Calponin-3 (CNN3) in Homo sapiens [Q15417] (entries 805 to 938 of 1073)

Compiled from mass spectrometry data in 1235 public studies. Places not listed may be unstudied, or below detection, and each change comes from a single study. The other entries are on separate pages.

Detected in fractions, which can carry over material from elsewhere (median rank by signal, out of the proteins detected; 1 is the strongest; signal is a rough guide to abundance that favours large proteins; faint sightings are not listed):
- kidney organoids, cellular fraction [no. 1200 of 4100 (1 study)]
- neuroblastoma xenograft, plasma membrane [no. 1200 of 4400 (1 study)]
- NGP cells, plasma membrane [no. 1600 of 5500 (1 study)]
- angular gyrus, sarkosyl-insoluble fraction [no. 2100 of 7500 (1 study)]
- IMR-90 cells, insoluble fraction [no. 2200 of 7300 (1 study)]

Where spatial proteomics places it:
- cytoplasm [MRC-5 cells, fibroblasts]
- cytosol [U2OS cells, HFFF2 cells, SGBS adipocytes, SGBS preadipocytes, iNeurons]

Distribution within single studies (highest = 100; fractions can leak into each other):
- soft tissue cancer cell lines 100, central nervous system cancer cell lines 89, thyroid cancer cells 81, bone cancer cell lines 78, down to haematopoietic and lymphoid cancer cell lines 13
- HCC70 cells 100, BT-549 cells 95, HCC1937 cells 78, HCC1954 cells 75, down to MCF7 cells 18
- neural progenitor cells 100, induced pluripotent stem cells 27, cortical neurons 11
- hepatic stellate cells 100, liver sinusoidal endothelial cells 68, hepatocytes 8, Kupffer cells 2
- embryoid bodies 100, foreskin fibroblasts 75, induced pluripotent stem cells 56
- induced pluripotent stem cells 100, RKO cells 55, HT-29 cells 14
- T47D cells 100, HCC1937 cells 56, MDA-MB-415 cells 20, BT-20 cells 14, down to MCF7 cells 2
- THP-1 cells 100, SET-2 cells 99, SD-1 cells 90, SKM-1 cells 83, down to KG-1 cells 8
- RPMI-7951 cells 100, SK-MEL-3 cells 87, SK-MEL-1 cells 36, A375 cells 34, down to SH-4 cells 29
- NALM-16 cells 100, COG-LL-402h cells 73, RCH-ACV cells 54, 697 cells 54, down to Kasumi-2 cells 7
- KYSE-270 cells 100, COR-L24 cells 81, SU.86.86 cells 33, TT cells 5
- HFE cells 100, MKN cells 35
- iPSC-derived endothelial cells 100, induced pluripotent stem cells 98, HUVEC 41
- fractions of trophectoderm stem cells: whole 100, nanovesicles 11, extracellular vesicles 6
- SK-N-AS cells 100, HEK293T cells 99, CAL-33 cells 54, Jurkat cells 2
- U2OS cells 100, RPE1 cells 86, HCT116 cells 32, HEK293T cells 29
- SNU-387 cells 100, SNU-182 cells 44, HuH-6 cells 30, Huh7 cells 28, down to HepG2 cells 11
- LPS141 cells 100, A431 cells 83, SK-MEL-147 cells 71, BLM cells 29, down to K562 cells 1
- cancer-associated fibroblasts culture medium 100, colorectal cancer cell lines culture medium 66, lung cancer cell lines culture medium 48, pancreatic cancer cell lines culture medium 27
- Panc 10.05 cells 100, SW1990 cells 54, PANC-1 cells 17, HPAC cells 10, down to AsPC-1 cells 1
- SNU-387 cells 100, SNU-182 cells 44, Huh-6 cells 30, Huh7 cells 28, down to HepG2 cells 11
- NCI-H1975 cells culture medium 100, NCI-H1437 cells culture medium 75, NCI-H23 cells culture medium 41
- pancreatic stellate cells 100, PANC-1 and stellate cell co-culture 25, PANC-1 cells 8
- pancreatic stellate cells 100, PANC-1 and stellate cell co-culture 55, PANC-1 cells 13
- KURAMOCHI cells 100, SK-OV-3 cells 88, ES-2 cells 68, IGROV1 cells 46, down to OVSAHO cells 15
- gastric tumor stroma 100, gastric tumor tissue immune cells 19
- NOMO-1 cells 100, K562 cells 14
- MDA-MB-231 cells 100, BT-549 cells 88, MCF10A cells 16
- fractions of aorta: anion exchange early peak 100, whole extract 27, anion exchange late peak 20
- fractions of aorta: whole extract 100, anion exchange late peak 99, heparin cation exchange peak 24

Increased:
- doxycycline-induced EWSR1-FLI1 knockdown vs untreated — human A673 Ewing sarcoma cells with doxycycline-inducible EWSR1-FLI1 shRNA — 1.7-fold (n=3)
- triple-negative breast tumor vs matched adjacent non-tumor tissue — surgically resected breast tissue from patients with triple-negative breast cancer — 1.8-fold (n=9)
- BT-549 triple-negative breast cancer cells vs non-tumorigenic MCF-10A cells — human BT-549 breast cancer cells vs human MCF-10A breast epithelial cells — 5.6-fold (n=9)
- SARS-CoV-2 infection (24 h) vs mock — human Calu-3 cells — 1.3-fold (n=3)
- doxycycline-induced EWSR1-FLI1 knockdown vs untreated — human CHLA-10 Ewing sarcoma cells with doxycycline-inducible EWSR1-FLI1 shRNA — 1.8-fold (n=3)
- colorectal cancer vs adenoma — colorectal carcinoma tissue vs colorectal adenoma tissue — 1.8-fold (n=30)
- embryoid bodies vs iPSCs — embryoid bodies differentiated from human hi12 iPSCs vs human hi12 induced pluripotent stem cells — 1.7-fold (n=3)
- embryoid body differentiation vs undifferentiated stem cells — embryoid bodies differentiated from human H9 embryonic stem cells vs human H9 embryonic stem cells — 1.4-fold (n=3)
- doxycycline-induced EWSR1-FLI1 knockdown vs untreated — human EW-1 Ewing sarcoma cells with doxycycline-inducible EWSR1-FLI1 shRNA — 1.7-fold (n=3)
- doxycycline-induced EWSR1-FLI1 knockdown vs untreated — human EW-22 Ewing sarcoma cells with doxycycline-inducible EWSR1-FLI1 shRNA — 1.7-fold (n=3)
- gefitinib-resistant HCC827/GR vs parental HCC827 — human HCC827 lung adenocarcinoma cells — 3.7-fold (n=3)
- TGFB1 (10 ng/mL, 48 h) vs untreated — human HCCLM3 hepatocellular carcinoma cells — 2-fold (n=3)
- CSC-enriched spheroids in serum-free 3D culture vs adherent parental cells in serum-containing medium — human HCT116 colorectal cancer cells — 2.2-fold (n=3)
- GTPBP8 knockout vs wild type — mitochondria isolated from human HEK293 cells — 1.8-fold (n=3)
- COX6B1 knockout vs wild type — human HEK293 cells — 1.6-fold (n=3)
- ATP5F1B knockout vs wild type — human HEK293 cells — 1.6-fold (n=3)
- chronic heat stress 39 °C for 4 days vs 37 °C, Hsp90α knockout — human HEK293T cells — 2.1-fold (n=3)
- TSPAN2 overexpression vs CD63 overexpression — extracellular vesicles from human HEK-293T cells — 1.7-fold (n=3)
- 15 µM BI8626 (24 h) vs DMSO vehicle — human HEK293T cells — 1.8-fold (n=4)
- MLN4924 vs DMSO in complete medium — human HEK293T cells — 1.5-fold (n=4)
- 10 µM tebufenpyrad vs DMSO solvent control, 24 h — culture medium of differentiated human HepaRG cells — 4.1-fold (n=3)
- ionizing radiation-induced senescence vs proliferating cells — human hTERT RPE-1 retinal pigment epithelial cells — 2.4-fold (n=4)
- induced hepatocytes vs iPSCs, both control — induced hepatocytes differentiated from human iPSCs in culture vs human induced pluripotent stem cells — 2-fold (n=5)
- pro-fibrotic conditions (no bFGF, higher seeding density) vs control (bFGF) — decellularized extracellular matrix deposited by iPSC-derived cardiac fibroblasts — 2.6-fold (n=3)
- day 7 of differentiation vs day 0 iPSCs — human Ff-I01 iPSCs differentiated into hepatocyte-like cells in 2D culture — 1.4-fold (n=3)
- chronic BRAF-inhibitor resistant vs parental, both DMSO-treated — human K029A melanoma cells — 1.8-fold (n=3)
- pitavastatin plus GGPP vs pitavastatin alone, in BRAF-inhibitor resistant cells — human K029A melanoma cells — 1.6-fold (n=3)
- day 34 vs day 22 of differentiation — kidney organoids differentiated from human induced pluripotent stem cells — 2.4-fold (n=3)
- HFrEF without right ventricular dysfunction vs non-failing donor hearts — left ventricular myocardium of human hearts — 2.4-fold (n=10)
- hepatocellular carcinoma tumor vs adjacent non-tumor tissue — liver tissue from patients with hepatocellular carcinoma — 1.7-fold (n=124)
- TGF-β1 (10 days) vs untreated — human MCF10A cells — 1.3-fold (n=2)
- palbociclib (7 days) vs DMSO — serum-free culture medium of human MDA-MB-231 breast cancer cells — 1.4-fold (n=3)
- MDA-MB-231 triple-negative breast cancer cells vs non-tumorigenic MCF-10A cells — human MDA-MB-231 breast cancer cells vs human MCF-10A breast epithelial cells — 6.2-fold (n=9)
- doxycycline-induced EWSR1-FLI1 knockdown vs untreated — human MHH-ES-1 Ewing sarcoma cells with doxycycline-inducible EWSR1-FLI1 shRNA — 2.3-fold (n=3)
- PMA (96 h) vs untreated — human MO3.13 oligodendroglial cell line — 1.6-fold (n=3)
- neural progenitor cells vs pluripotent stem cells — neural progenitor cells differentiated from human induced pluripotent stem cells vs human induced pluripotent stem cells — 3.7-fold (n=6)
- day 120 vs day 40 in hSYN1::dTomato+ neurons — hSYN1::dTomato-positive cells FACS-sorted from telencephalic organoids grown from human H9 dual reporter stem cells — 1.4-fold (n=3)
- pancreatic ductal adenocarcinoma vs normal — formalin-fixed paraffin-embedded pancreas tissue from people — 3.4-fold (n=9)
- long-term zinc treatment vs untreated — human PC-3 prostate cancer cells — 1.8-fold (n=3)
- doxycycline-induced EWSR1-FLI1 knockdown vs untreated — human POE Ewing sarcoma cells with doxycycline-inducible EWSR1-FLI1 shRNA — 1.7-fold (n=3)
- JNJ-64619178 plus indisulam (96 h) vs DMSO — human PSN1 pancreatic cancer cells — 1.7-fold (n=8)
- doxycycline-induced EWSR1-FLI1 knockdown vs untreated — human RD-ES Ewing sarcoma cells with doxycycline-inducible EWSR1-FLI1 shRNA — 1.7-fold (n=3)
- day 18 vs day 0 of neuronal induction, 2D culture — human ReNcell neural stem cells differentiated into neurons — 1.3-fold (n=2)
- 12 h after enzymatic dissociation vs undissociated monolayer — human induced pluripotent stem cell-derived retinal pigment epithelium monolayers — 1.9-fold (n=3)
- 48 h after enzymatic dissociation vs undissociated monolayer — human induced pluripotent stem cell-derived retinal pigment epithelium monolayers — 2.3-fold (n=3)
- HFrEF with right ventricular dysfunction vs non-failing donor hearts — right ventricular myocardium of human hearts — 1.9-fold (n=10)
- differentiation for 10 days vs undifferentiated, wild type — human SH-SY5Y neuroblastoma cells — 1.9-fold (n=3)
- doxycycline-induced EWSR1-FLI1 knockdown vs untreated — human SK-ES-1 Ewing sarcoma cells with doxycycline-inducible EWSR1-FLI1 shRNA — 1.8-fold (n=3)
- MZ1-resistant vs parental — human SUM159 breast cancer cells — 3.8-fold (n=4)
- SW620 vs SW480 cells — human SW620 colorectal adenocarcinoma cells vs human SW480 colorectal adenocarcinoma cells — 3.9-fold (n=3)
- doxycycline-induced EWSR1-FLI1 knockdown vs untreated — human TC-32 Ewing sarcoma cells with doxycycline-inducible EWSR1-FLI1 shRNA — 2-fold (n=3)
- semantic dementia vs non-demented controls — laser-microdissected grey matter of temporal cortex from human post-mortem brain — 1.9-fold (n=22)
- early-onset Alzheimer's disease vs age-matched cognitively unimpaired younger controls — post-mortem middle temporal lobe grey matter from human donors — 2.3-fold (n=11)
- late-onset Alzheimer's disease vs age-matched cognitively unimpaired older controls — post-mortem middle temporal lobe grey matter from human donors — 1.5-fold (n=31)
- 1 nM R1881 for 28 h vs DMSO — human VCaP prostate cancer cells after 2 days in hormone-deprived medium — 1.5-fold (n=3)

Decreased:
- long-term zinc treatment vs untreated — human 22Rv1 prostate cancer cells — 4.9-fold (n=3)
- PeS-9 (4 µM, 48 h) vs DMSO vehicle — human 22Rv1 prostate cancer cells — 1.6-fold (n=3)
- dBET6-resistant vs parental — human A1847 ovarian cancer cells — 2-fold (n=4)
- thalidomide-degrader-resistant vs parental — human A1847 ovarian cancer cells — 1.7-fold (n=4)
- SARS-CoV-2 infection vs mock — primary human brain astrocytes cultured from healthy cortical tissue — 1.6-fold (n=3)
- HIV-1 and SARS-CoV-2 co-infection vs mock — primary human brain astrocytes cultured from healthy cortical tissue — 1.8-fold (n=3)
- adipogenic differentiation (14 days) vs undifferentiated — human bone marrow-derived mesenchymal stromal cells expanded in culture — 2.6-fold (n=5)
- day 120 vs day 0 of differentiation — human cerebral organoids derived from stem cells — 1.3-fold (n=4)
- neurons vs neural progenitor cells — cortical neurons differentiated from human induced pluripotent stem cells vs neural progenitor cells differentiated from human induced pluripotent stem cells — 8.3-fold (n=6)
- cortical organoids (IDMA medium) vs undifferentiated iPSCs — 10-week cortical organoids differentiated from human induced pluripotent stem cells vs human induced pluripotent stem cells (UCLiOO017-A-1 line) — 3.1-fold (n=3)
- cortical organoids (BrainPhys medium) vs undifferentiated iPSCs — 10-week cortical organoids differentiated from human induced pluripotent stem cells vs human induced pluripotent stem cells (UCLiOO017-A-1 line) — 5.1-fold (n=3)
- everolimus vs DMSO — CT5-3hTERT cancer-associated fibroblast spheroids — 1.9-fold (n=3)
- FBL knockdown vs scrambled control, 48 h — cultured human cells — 1.4-fold (n=3)
- FBL knockdown vs scrambled control, 96 h — cultured human cells — 1.6-fold (n=3)
- LIN28B siRNA vs non-targeting control siRNA — human Daoy medulloblastoma cells — 1.8-fold (n=3)
- conversion into adipocyte-like cells vs non-converted fibroblasts — normal human dermal fibroblasts cultured in vitro — 2-fold (n=6)
- 14 days of differentiation (PBS) vs undifferentiated — human neural stem cells differentiated in culture for 14 days vs human neural stem cells in culture — 2.2-fold (n=3)
- 30 days of differentiation vs undifferentiated stem cells — human neocortex-derived neuroepithelial stem cell cultures — 2.6-fold (n=3)
- 60 days of differentiation vs undifferentiated stem cells — human neocortex-derived neuroepithelial stem cell cultures — 2.8-fold (n=3)
- 90 days of differentiation vs undifferentiated stem cells — human neocortex-derived neuroepithelial stem cell cultures — 3.6-fold (n=3)
- 120 days of differentiation vs undifferentiated stem cells — human neocortex-derived neuroepithelial stem cell cultures — 2.9-fold (n=2)
- rosiglitazone vs solvent control — adipocytes differentiated in culture from stromal vascular fraction cells of human subcutaneous adipose tissue — 1.9-fold (n=7)
- active eosinophilic esophagitis vs controls without active disease — esophageal biopsies from people — 2.3-fold (n=15)
- Barrett's esophagus vs normal esophagus — esophageal biopsies from humans — 3.9-fold (n=5)
- eosinophilic esophagitis vs healthy control — esophageal epithelial biopsies from adults — 2-fold (n=10)
- HSV-1 infection 72 h vs 0 h — human gingival fibroblasts cultured in vitro — 1.5-fold (n=3)
- MRPS27 knockout vs wild type — human HEK293 cells — 1.9-fold (n=4)
- serum-free substitute vs fetal bovine serum at seeding, 1 week culture — 3D spheroids of primary human hepatocytes — 1.5-fold (n=4)
- serum-free substitute vs fetal bovine serum at seeding, 3 weeks culture — 3D spheroids of primary human hepatocytes — 1.8-fold (n=4)
- HCMV infection (72 h) vs mock, in wild-type cells — human HFF-1 foreskin fibroblasts — 1.8-fold (n=4)
- HCMV infection (48 h) vs mock, in ZAP knockout cells — human HFF-1 foreskin fibroblasts — 1.5-fold (n=4)
- HCMV infection (72 h) vs mock, in ZAP knockout cells — human HFF-1 foreskin fibroblasts — 1.7-fold (n=4)
- Torin2 (24 h) vs DMSO — human HMC3 microglial cells — 1.9-fold (n=3)
- RSL3 vs vehicle (DMSO) — human HT-1080 fibrosarcoma cells — 1.3-fold (n=3)
- MERS-CoV infection (24 h) vs mock — human Huh7 hepatoma cells — 1.4-fold (n=3)
- day 7 vs day 0 of differentiation — human imBMEP-A immortalized bone marrow erythroid progenitor cells — 8.5-fold (n=8)
- day 12 vs day 0 of neuronal differentiation — H9 human embryonic stem cells differentiating into induced neurons by NGN2 induction — 1.3-fold (n=2)
- day 15 vs day 9 of differentiation — human iPSC-derived NGN2-induced glial-free excitatory neurons (igNeurons) differentiated from iPSCs — 1.5-fold (n=3)
- day 40 neurons vs undifferentiated iPSCs — human iPSC-derived NGN2-induced glial-free excitatory neurons (igNeurons) differentiated from iPSCs — 4.6-fold (n=3)
- day 14 of neuronal induction vs undifferentiated iPSCs — human iPSC-derived cells carrying doxycycline-inducible NGN2, cultured feeder-free — 1.5-fold (n=3)
- iPSC 201B7 vs parental dermal fibroblasts — human induced pluripotent stem cells 201B7 vs human dermal fibroblasts HDF1388 in culture — 6.8-fold (n=3)
- aneurysm tissue without thrombus vs control aorta — infrarenal abdominal aorta tissue from human adults — 4.3-fold (n=5)